## Cited1, Cbp/p300-interacting transactivator 1, Mus musculus [P97769]

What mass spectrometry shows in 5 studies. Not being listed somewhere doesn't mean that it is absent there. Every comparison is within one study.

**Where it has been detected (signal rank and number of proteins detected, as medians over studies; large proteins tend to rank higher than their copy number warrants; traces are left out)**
* morula: no. 1600 of 3300 (1 study)
* 8-cell embryo: no. 1400 of 2400 (1 study)
* posterior presomitic mesoderm: no. 3600 of 7400 (1 study)
* spermatocytes: no. 3600 of 7000 (1 study)
* anterior presomitic mesoderm: no. 4500 of 7500 (1 study)

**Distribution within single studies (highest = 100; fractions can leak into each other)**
* posterior presomitic mesoderm 100, anterior presomitic mesoderm 54, somites 16

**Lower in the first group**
* Ndufs4 knockout vs non-targeting control — allograft tumors of mouse melanoma cells grown in C57BL/6 mice — 2-fold (n=4)
* zygotene vs leptotene spermatocytes — sorted male germ cells from mouse testis — 12-fold (n=3)